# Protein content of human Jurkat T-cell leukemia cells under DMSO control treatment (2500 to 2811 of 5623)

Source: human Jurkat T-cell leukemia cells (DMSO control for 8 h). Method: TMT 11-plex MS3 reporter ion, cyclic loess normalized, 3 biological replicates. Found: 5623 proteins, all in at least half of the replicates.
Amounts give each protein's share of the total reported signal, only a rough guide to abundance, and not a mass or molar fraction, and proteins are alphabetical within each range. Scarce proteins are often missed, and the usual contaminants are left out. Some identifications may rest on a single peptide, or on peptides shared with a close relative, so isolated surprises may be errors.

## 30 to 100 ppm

| gene | protein id | protein |
| --- | --- | --- |
| AAK1 | Q2M2I8 | AP2-associated protein kinase 1 |
| AKAP13 | Q12802 | A-kinase anchor protein 13 |
| ALDH3A2 | P51648 | Aldehyde dehydrogenase family 3 member A2 |
| ANKRD17 | O75179 | Ankyrin repeat domain-containing protein 17 |
| ATP13A1 | Q9HD20 | Endoplasmic reticulum transmembrane helix translocase |
| CA8 | P35219 | Carbonic anhydrase-related protein |
| CCNL2 | Q96S94 | Cyclin-L2 |
| DERPC | P0CG12 | Decreased expression in renal and prostate cancer protein |
| DHRS7 | Q9Y394 | Dehydrogenase/reductase SDR family member 7 |
| ECPAS | Q5VYK3 | Proteasome adapter and scaffold protein ECM29 |
| EIF2B4 | Q9UI10 | Translation initiation factor eIF2B subunit delta |
| EXOC2 | Q96KP1 | Exocyst complex component 2 |
| FAF2 | Q96CS3 | FAS-associated factor 2 |
| FAM133B/FAM133A | Q5BKY9 | Protein FAM133B |
| GADD45GIP1 | Q8TAE8 | Large ribosomal subunit protein mL64 |
| GMPR2 | Q9P2T1 | GMP reductase 2 |
| GNPAT | O15228 | Dihydroxyacetone phosphate acyltransferase |
| GTPBP1 | O00178 | GTP-binding protein 1 |
| GTSF1 | Q8WW33 | Gametocyte-specific factor 1 |
| HDAC4 | P56524 | Histone deacetylase 4 |
| HECTD1 | Q9ULT8 | E3 ubiquitin-protein ligase HECTD1 |
| IRGQ | Q8WZA9 | Immunity-related GTPase family Q protein |
| LIN7C/LIN7A | Q9NUP9 | Protein lin-7 homolog C |
| MAD1L1 | Q9Y6D9 | Mitotic spindle assembly checkpoint protein MAD1 |
| MRE11 | P49959 | Double-strand break repair protein MRE11 |
| MRPS33 | Q9Y291 | Small ribosomal subunit protein mS33 |
| NDUFA11 | Q86Y39 | NADH dehydrogenase [ubiquinone] 1 alpha subcomplex subunit 11 |
| NECAP2 | Q9NVZ3 | Adaptin ear-binding coat-associated protein 2 |
| OTUD6B | Q8N6M0 | Deubiquitinase OTUD6B |
| OXA1L | Q15070 | Mitochondrial inner membrane protein OXA1L |
| POLA2 | Q14181 | DNA polymerase alpha subunit B |
| PRORP | O15091 | Mitochondrial ribonuclease P catalytic subunit |
| RAD18 | Q9NS91 | E3 ubiquitin-protein ligase RAD18 |
| RMC1 | Q96DM3 | Regulator of MON1-CCZ1 complex |
| RNF2 | Q99496 | E3 ubiquitin-protein ligase RING2 |
| RRP9 | O43818 | U3 small nucleolar RNA-interacting protein 2 |
| SCAF11 | Q99590 | Protein SCAF11 |
| SCYL2 | Q6P3W7 | SCY1-like protein 2 |
| SMPD4 | Q9NXE4 | Sphingomyelin phosphodiesterase 4 |
| SNIP1 | Q8TAD8 | Smad nuclear-interacting protein 1 |
| SPCS3 | P61009 | Signal peptidase complex subunit 3 |
| TMEM126A | Q9H061 | Transmembrane protein 126A |
| TWF1 | Q12792 | Twinfilin-1 |
| URB2 | Q14146 | Unhealthy ribosome biogenesis protein 2 homolog |
| ZNF22 | P17026 | Zinc finger protein 22 |
| ZNHIT6 | Q9NWK9 | Box C/D snoRNA protein 1 |

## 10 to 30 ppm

| gene | accession | protein |
| --- | --- | --- |
| AARS2 | Q5JTZ9 | Alanine--tRNA ligase, mitochondrial |
| AHNAK | Q09666 | Neuroblast differentiation-associated protein AHNAK |
| ALDH5A1 | P51649 | Succinate-semialdehyde dehydrogenase, mitochondrial |
| ALG5 | Q9Y673 | Dolichyl-phosphate beta-glucosyltransferase |
| ALKBH5 | Q6P6C2 | RNA demethylase ALKBH5 |
| ANLN | Q9NQW6 | Anillin |
| AP1S1 | P61966 | AP-1 complex subunit sigma-1A |
| AP3S1 | Q92572 | AP-3 complex subunit sigma-1 |
| APOO | Q9BUR5 | MICOS complex subunit MIC26 |
| ARFGAP3 | Q9NP61 | ADP-ribosylation factor GTPase-activating protein 3 |
| ARIH1 | Q9Y4X5 | E3 ubiquitin-protein ligase ARIH1 |
| ARL6IP4 | Q66PJ3 | ADP-ribosylation factor-like protein 6-interacting protein 4 |
| ARPC5L | Q9BPX5 | Actin-related protein 2/3 complex subunit 5-like protein |
| ARRB2 | P32121 | Beta-arrestin-2 |
| ASCC3 | Q8N3C0 | Activating signal cointegrator 1 complex subunit 3 |
| ASH2L | Q9UBL3 | Set1/Ash2 histone methyltransferase complex subunit ASH2 |
| ASS1 | P00966 | Argininosuccinate synthase |
| ATF7 | P17544 | Cyclic AMP-dependent transcription factor ATF-7 |
| BICD2 | Q8TD16 | Protein bicaudal D homolog 2 |
| BNIP1 | Q12981 | Vesicle transport protein SEC20 |
| BRD2 | P25440 | Bromodomain-containing protein 2 |
| BUB1 | O43683 | Mitotic checkpoint serine/threonine-protein kinase BUB1 |
| CASP6 | P55212 | Caspase-6 |
| CAST | P20810 | Calpastatin |
| CBX8 | Q9HC52 | Chromobox protein homolog 8 |
| CCNT1 | O60563 | Cyclin-T1 |
| CDC16 | Q13042 | Cell division cycle protein 16 homolog |
| CDC23 | Q9UJX2 | Cell division cycle protein 23 homolog |
| CDC45 | O75419 | Cell division control protein 45 homolog |
| CDCA7L | Q96GN5 | Cell division cycle-associated 7-like protein |
| CDK8 | P49336 | Cyclin-dependent kinase 8 |
| CDK9 | P50750 | Cyclin-dependent kinase 9 |
| CDS2 | O95674 | Phosphatidate cytidylyltransferase 2 |
| CHAC2 | Q8WUX2 | Glutathione-specific gamma-glutamylcyclotransferase 2 |
| CHAF1A | Q13111 | Chromatin assembly factor 1 subunit A |
| CHD1 | O14646 | Chromodomain-helicase-DNA-binding protein 1 |
| CHD3 | Q12873 | Chromodomain-helicase-DNA-binding protein 3 |
| CHMP2B | Q9UQN3 | Charged multivesicular body protein 2b |
| CLNS1A | P54105 | Methylosome subunit pICln |
| CLPTM1L | Q96KA5 | Lipid scramblase CLPTM1L |
| CNOT10 | Q9H9A5 | CCR4-NOT transcription complex subunit 10 |
| CNOT6L/CNOT6 | Q96LI5 | CCR4-NOT transcription complex subunit 6-like |
| COA3 | Q9Y2R0 | Cytochrome c oxidase assembly factor 3 homolog, mitochondrial |
| COMMD8 | Q9NX08 | COMM domain-containing protein 8 |
| COX6B1 | P14854 | Cytochrome c oxidase subunit 6B1 |
| CPSF4 | O95639 | Cleavage and polyadenylation specificity factor subunit 4 |
| CSTF1 | Q05048 | Cleavage stimulation factor subunit 1 |
| CTNNA1 | P35221 | Catenin alpha-1 |
| CUL5 | Q93034 | Cullin-5 |
| CUX1 | P39880 | Homeobox protein cut-like 1 |
| CWC22 | Q9HCG8 | Pre-mRNA-splicing factor CWC22 homolog |
| CYB5A | P00167 | Cytochrome b5 |
| DARS2 | Q6PI48 | Aspartate--tRNA ligase, mitochondrial |
| DDB2 | Q92466 | DNA damage-binding protein 2 |
| DDX52 | Q9Y2R4 | Probable ATP-dependent RNA helicase DDX52 |
| DDX55 | Q8NHQ9 | ATP-dependent RNA helicase DDX55 |
| DHX37 | Q8IY37 | Probable ATP-dependent RNA helicase DHX37 |
| DMXL2 | Q8TDJ6 | DmX-like protein 2 |
| DNAJB6/DNAJB3 | O75190 | DnaJ homolog subfamily B member 6 |
| DNAJC3 | Q13217 | DnaJ homolog subfamily C member 3 |
| DNTTIP2 | Q5QJE6 | Deoxynucleotidyltransferase terminal-interacting protein 2 |
| DYNC2I2 | Q96EX3 | Cytoplasmic dynein 2 intermediate chain 2 |
| EBP | Q15125 | 3-beta-hydroxysteroid-Delta(8),Delta(7)-isomerase |
| EIF1AD | Q8N9N8 | Probable RNA-binding protein EIF1AD |
| EIF2B5 | Q13144 | Translation initiation factor eIF2B subunit epsilon |
| EML4 | Q9HC35 | Echinoderm microtubule-associated protein-like 4 |
| EPSTI1 | Q96J88 | Epithelial-stromal interaction protein 1 |
| ERC1 | Q8IUD2 | ELKS/Rab6-interacting/CAST family member 1 |
| ERLIN1 | O75477 | Erlin-1 |
| EXOC7 | Q9UPT5 | Exocyst complex component 7 |
| EXOSC1 | Q9Y3B2 | Exosome complex component CSL4 |
| EXOSC8 | Q96B26 | Exosome complex component RRP43 |
| FAHD1 | Q6P587 | Oxaloacetate tautomerase FAHD1, mitochondrial |
| FAM76B | Q5HYJ3 | Protein FAM76B |
| FAR1 | Q8WVX9 | Fatty acyl-CoA reductase 1 |
| FBXO7 | Q9Y3I1 | F-box only protein 7 |
| FGD3 | Q5JSP0 | FYVE, RhoGEF and PH domain-containing protein 3 |
| FKBP11 | Q9NYL4 | Peptidyl-prolyl cis-trans isomerase FKBP11 |
| FLOT2 | Q14254 | Flotillin-2 |
| GAA | P10253 | Lysosomal alpha-glucosidase |
| GABPA | Q06546 | GA-binding protein alpha chain |
| GCSH | P23434 | Glycine cleavage system H protein, mitochondrial |
| GDAP1 | Q8TB36 | Ganglioside-induced differentiation-associated protein 1 |
| GGA1 | Q9UJY5 | ADP-ribosylation factor-binding protein GGA1 |
| GGCT | O75223 | Gamma-glutamylcyclotransferase |
| GID8 | Q9NWU2 | Glucose-induced degradation protein 8 homolog |
| GIMAP4 | Q9NUV9 | GTPase IMAP family member 4 |
| GINS1 | Q14691 | DNA replication complex GINS protein PSF1 |
| GNG2 | P59768 | Guanine nucleotide-binding protein G(I)/G(S)/G(O) subunit gamma-2 |
| GRIPAP1 | Q4V328 | GRIP1-associated protein 1 |
| GSTZ1 | O43708 | Maleylacetoacetate isomerase |
| GTF3C2 | Q8WUA4 | General transcription factor 3C polypeptide 2 |
| HAUS4 | Q9H6D7 | HAUS augmin-like complex subunit 4 |
| HAUS5 | O94927 | HAUS augmin-like complex subunit 5 |
| HAUS6 | Q7Z4H7 | HAUS augmin-like complex subunit 6 |
| HERC4 | Q5GLZ8 | Probable E3 ubiquitin-protein ligase HERC4 |
| HIBADH | P31937 | 3-hydroxyisobutyrate dehydrogenase, mitochondrial |
| HIKESHI | Q53FT3 | Protein Hikeshi |
| HJURP | Q8NCD3 | Holliday junction recognition protein |
| HNRNPLL | Q8WVV9 | Heterogeneous nuclear ribonucleoprotein L-like |
| HPCAL1 | P37235 | Hippocalcin-like protein 1 |
| HSD17B11 | Q8NBQ5 | Estradiol 17-beta-dehydrogenase 11 |
| HSDL2 | Q6YN16 | Hydroxysteroid dehydrogenase-like protein 2 |
| ICAM3 | P32942 | Intercellular adhesion molecule 3 |
| IGSF8 | Q969P0 | Immunoglobulin superfamily member 8 |
| ILVBL | A1L0T0 | 2-hydroxyacyl-CoA lyase 2 |
| INTS1 | Q8N201 | Integrator complex subunit 1 |
| ISCU | Q9H1K1 | Iron-sulfur cluster assembly enzyme ISCU |
| ISY1 | Q9ULR0 | Pre-mRNA-splicing factor ISY1 homolog |
| JMJD6 | Q6NYC1 | Bifunctional arginine demethylase and lysyl-hydroxylase JMJD6 |
| KDM3B | Q7LBC6 | Lysine-specific demethylase 3B |
| KHDRBS3 | O75525 | KH domain-containing, RNA-binding, signal transduction-associated protein 3 |
| KLHDC4 | Q8TBB5 | Kelch domain-containing protein 4 |
| LAMTOR2 | Q9Y2Q5 | Ragulator complex protein LAMTOR2 |
| LAS1L | Q9Y4W2 | Ribosomal biogenesis protein LAS1L |
| LEMD2 | Q8NC56 | LEM domain-containing protein 2 |
| LIMA1 | Q9UHB6 | LIM domain and actin-binding protein 1 |
| LRPAP1 | P30533 | Alpha-2-macroglobulin receptor-associated protein |
| LRRC40 | Q9H9A6 | Leucine-rich repeat-containing protein 40 |
| LSM1 | O15116 | U6 snRNA-associated Sm-like protein LSm1 |
| LSM14B | Q9BX40 | Protein LSM14 homolog B |
| MAFG | O15525 | Transcription factor MafG |
| MBLAC2 | Q68D91 | Acyl-coenzyme A thioesterase MBLAC2 |
| MECR | Q9BV79 | Enoyl-[acyl-carrier-protein] reductase, mitochondrial |
| MED1 | Q15648 | Mediator of RNA polymerase II transcription subunit 1 |
| MED23 | Q9ULK4 | Mediator of RNA polymerase II transcription subunit 23 |
| METTL16 | Q86W50 | RNA N(6)-adenosine-methyltransferase METTL16 |
| METTL5 | Q9NRN9 | rRNA N(6)-adenosine-methyltransferase METTL5 |
| MICAL1 | Q8TDZ2 | [F-actin]-monooxygenase MICAL1 |
| MICOS13 | Q5XKP0 | MICOS complex subunit MIC13 |
| MIER1 | Q8N108 | Mesoderm induction early response protein 1 |
| MMAB | Q96EY8 | Corrinoid adenosyltransferase MMAB |
| MMTAG2 | Q9BU76 | Multiple myeloma tumor-associated protein 2 |
| MPC2 | O95563 | Mitochondrial pyruvate carrier 2 |
| MPG | P29372 | DNA-3-methyladenine glycosylase |
| MRPL24 | Q96A35 | Large ribosomal subunit protein uL24m |
| MRPL3 | P09001 | Large ribosomal subunit protein uL3m |
| MRPL9 | Q9BYD2 | Large ribosomal subunit protein bL9m |
| MRPS12 | O15235 | Small ribosomal subunit protein uS12m |
| MRPS25 | P82663 | Small ribosomal subunit protein mS25 |
| MRPS6 | P82932 | Small ribosomal subunit protein bS6m |
| MRPS9 | P82933 | Small ribosomal subunit protein uS9m |
| MSTO1 | Q9BUK6 | Protein misato homolog 1 |
| MTHFS | P49914 | 5-formyltetrahydrofolate cyclo-ligase |
| MTX2 | O75431 | Metaxin-2 |
| MYD88 | Q99836 | Myeloid differentiation primary response protein MyD88 |
| MYO7B | Q6PIF6 | Unconventional myosin-VIIb |
| MYOM1 | P52179 | Myomesin-1 |
| NANS | Q9NR45 | N-acetylneuraminate-9-phosphate synthase |
| NCAPH2 | Q6IBW4 | Condensin-2 complex subunit H2 |
| NDC1 | Q9BTX1 | Nucleoporin NDC1 |
| NDUFA13 | Q9P0J0 | NADH dehydrogenase [ubiquinone] 1 alpha subcomplex subunit 13 |
| NDUFA2 | O43678 | NADH dehydrogenase [ubiquinone] 1 alpha subcomplex subunit 2 |
| NDUFB3 | O43676 | NADH dehydrogenase [ubiquinone] 1 beta subcomplex subunit 3 |
| NDUFB4 | O95168 | NADH dehydrogenase [ubiquinone] 1 beta subcomplex subunit 4 |
| NELFB | Q8WX92 | Negative elongation factor B |
| NGDN | Q8NEJ9 | Neuroguidin |
| NMRAL1 | Q9HBL8 | NmrA-like family domain-containing protein 1 |
| NOL10 | Q9BSC4 | Nucleolar protein 10 |
| NOL8 | Q76FK4 | Nucleolar protein 8 |
| NOL9 | Q5SY16 | Polynucleotide 5'-hydroxyl-kinase NOL9 |
| NPTN | Q9Y639 | Neuroplastin |
| NT5C3A | Q9H0P0 | Cytosolic 5'-nucleotidase 3A |
| NTMT1 | Q9BV86 | N-terminal Xaa-Pro-Lys N-methyltransferase 1 |
| NUDCD2 | Q8WVJ2 | NudC domain-containing protein 2 |
| OSBPL11 | Q9BXB4 | Oxysterol-binding protein-related protein 11 |
| PAAF1 | Q9BRP4 | Proteasomal ATPase-associated factor 1 |
| PCBD1 | P61457 | Pterin-4-alpha-carbinolamine dehydratase |
| PCYT2 | Q99447 | Ethanolamine-phosphate cytidylyltransferase |
| PELO | Q9BRX2 | Protein pelota homolog |
| PELP1 | Q8IZL8 | Proline-, glutamic acid- and leucine-rich protein 1 |
| PHAX | Q9H814 | Phosphorylated adapter RNA export protein |
| PHIP | Q8WWQ0 | PH-interacting protein |
| PIH1D1 | Q9NWS0 | PIH1 domain-containing protein 1 |
| PINX1 | Q96BK5 | PIN2/TERF1-interacting telomerase inhibitor 1 |
| PITHD1 | Q9GZP4 | PITH domain-containing protein 1 |
| PMM2 | O15305 | Phosphomannomutase 2 |
| POLR2C | P19387 | DNA-directed RNA polymerase II subunit RPB3 |
| POP7 | O75817 | Ribonuclease P protein subunit p20 |
| PPFIA1 | Q13136 | Liprin-alpha-1 |
| PPP1R18 | Q6NYC8 | Phostensin |
| PPP4C | P60510 | Serine/threonine-protein phosphatase 4 catalytic subunit |
| PRCP | P42785 | Lysosomal Pro-X carboxypeptidase |
| PRKCQ | Q04759 | Protein kinase C theta type |
| PRMT3 | O60678 | Protein arginine N-methyltransferase 3 |
| PSME4 | Q14997 | Proteasome activator complex subunit 4 |
| PSMF1 | Q92530 | Proteasome inhibitor PI31 subunit |
| PSPH | P78330 | Phosphoserine phosphatase |
| PTER | Q96BW5 | N-acetyltaurine hydrolase |
| PTP4A2 | Q12974 | Protein tyrosine phosphatase type IVA 2 |
| PUDP | Q08623 | Pseudouridine-5'-phosphatase |
| PUS1 | Q9Y606 | Pseudouridylate synthase 1 homolog |
| QKI | Q96PU8 | KH domain-containing RNA-binding protein QKI |
| QNG1 | Q5T6V5 | Queuosine 5'-phosphate N-glycosylase/hydrolase |
| QRICH1 | Q2TAL8 | Transcriptional regulator QRICH1 |
| RABGGTA | Q92696 | Geranylgeranyl transferase type-2 subunit alpha |
| RABL3 | Q5HYI8 | Rab-like protein 3 |
| RAVER1 | Q8IY67 | Ribonucleoprotein PTB-binding 1 |
| RBM27 | Q9P2N5 | RNA-binding protein 27 |
| RBM7 | Q9Y580 | RNA-binding protein 7 |
| REEP5 | Q00765 | Receptor expression-enhancing protein 5 |
| REXO4 | Q9GZR2 | RNA exonuclease 4 |
| RFX1 | P22670 | MHC class II regulatory factor RFX1 |
| RIDA | P52758 | 2-iminobutanoate/2-iminopropanoate deaminase |
| RIOX2 | Q8IUF8 | Ribosomal oxygenase 2 |
| RMDN1 | Q96DB5 | Regulator of microtubule dynamics protein 1 |
| RNF181 | Q9P0P0 | E3 ubiquitin-protein ligase RNF181 |
| RRAGC | Q9HB90 | Ras-related GTP-binding protein C |
| RRP7A | Q9Y3A4 | Ribosomal RNA-processing protein 7 homolog A |
| RWDD4 | Q6NW29 | RWD domain-containing protein 4 |
| SH2D1A | O60880 | SH2 domain-containing protein 1A |
| SLC25A19 | Q9HC21 | Mitochondrial thiamine pyrophosphate carrier |
| SLC25A22/SLC25A18 | Q9H936 | Mitochondrial glutamate carrier 1 |
| SLC25A4 | P12235 | ADP/ATP translocase 1 |
| SLX9 | Q9NSI2 | Ribosome biogenesis protein SLX9 homolog |
| SMG1 | Q96Q15 | Serine/threonine-protein kinase SMG1 |
| SPART | Q8N0X7 | Spartin |
| SPOUT1 | Q5T280 | 28S rRNA (uridine-N(3))-methyltransferase |
| SRFBP1 | Q8NEF9 | Serum response factor-binding protein 1 |
| SRPRA | P08240 | Signal recognition particle receptor subunit alpha |
| STIM1 | Q13586 | Stromal interaction molecule 1 |
| SWAP70 | Q9UH65 | Switch-associated protein 70 |
| TAF6 | P49848 | Transcription initiation factor TFIID subunit 6 |
| TASOR | Q9UK61 | Protein TASOR |
| TATDN1 | Q6P1N9 | Deoxyribonuclease TATDN1 |
| TBC1D15 | Q8TC07 | TBC1 domain family member 15 |
| TBL2 | Q9Y4P3 | Transducin beta-like protein 2 |
| TDP1 | Q9NUW8 | Tyrosyl-DNA phosphodiesterase 1 |
| TENT5C | Q5VWP2 | Terminal nucleotidyltransferase 5C |
| TEX264 | Q9Y6I9 | Testis-expressed protein 264 |
| TFB2M | Q9H5Q4 | Dimethyladenosine transferase 2, mitochondrial |
| TLE3 | Q04726 | Transducin-like enhancer protein 3 |
| TM9SF4 | Q92544 | Transmembrane 9 superfamily member 4 |
| TMED4 | Q7Z7H5 | Transmembrane emp24 domain-containing protein 4 |
| TMEM165 | Q9HC07 | Putative divalent cation/proton antiporter TMEM165 |
| TPRKB | Q9Y3C4 | EKC/KEOPS complex subunit TPRKB |
| TRAPPC4 | Q9Y296 | Trafficking protein particle complex subunit 4 |
| TRIM26 | Q12899 | Tripartite motif-containing protein 26 |
| TRMT1L | Q7Z2T5 | tRNA (guanine(27)-N(2))-dimethyltransferase |
| TRMT2A | Q8IZ69 | tRNA (uracil-5-)-methyltransferase homolog A |
| TTC9C | Q8N5M4 | Tetratricopeptide repeat protein 9C |
| TTI2 | Q6NXR4 | TELO2-interacting protein 2 |
| TUBA1A/TUBA3D/TUBA3C/… | Q71U36 | Tubulin alpha-1A chain |
| TUT1 | Q9H6E5 | Speckle targeted PIP5K1A-regulated poly(A) polymerase |
| UBA3 | Q8TBC4 | NEDD8-activating enzyme E1 catalytic subunit |
| UBE2E2 | Q96LR5 | Ubiquitin-conjugating enzyme E2 E2 |
| UBE2Q1 | Q7Z7E8 | Ubiquitin-conjugating enzyme E2 Q1 |
| UBL5 | Q9BZL1 | Ubiquitin-like protein 5 |
| UBQLN4 | Q9NRR5 | Ubiquilin-4 |
| UBXN1 | Q04323 | UBX domain-containing protein 1 |
| UCK2 | Q9BZX2 | Uridine-cytidine kinase 2 |
| VAC14 | Q08AM6 | Protein VAC14 homolog |
| VAMP5 | O95183 | Vesicle-associated membrane protein 5 |
| VIPAS39 | Q9H9C1 | Spermatogenesis-defective protein 39 homolog |
| VPS11 | Q9H270 | Vacuolar protein sorting-associated protein 11 homolog |
| VPS13A | Q96RL7 | Intermembrane lipid transfer protein VPS13A |
| VPS16 | Q9H269 | Vacuolar protein sorting-associated protein 16 homolog |
| VPS33A | Q96AX1 | Vacuolar protein sorting-associated protein 33A |
| WDR26 | Q9H7D7 | WD repeat-containing protein 26 |
| WDR70 | Q9NW82 | WD repeat-containing protein 70 |
| XYLB | O75191 | Xylulose kinase |
| YARS2 | Q9Y2Z4 | Tyrosine--tRNA ligase, mitochondrial |
| YME1L1 | Q96TA2 | ATP-dependent zinc metalloprotease YME1L1 |
| ZC3HAV1L | Q96H79 | Zinc finger CCCH-type antiviral protein 1-like |
| ZGPAT | Q8N5A5 | Zinc finger CCCH-type with G patch domain-containing protein |
| ZZEF1 | O43149 | Zinc finger ZZ-type and EF-hand domain-containing protein 1 |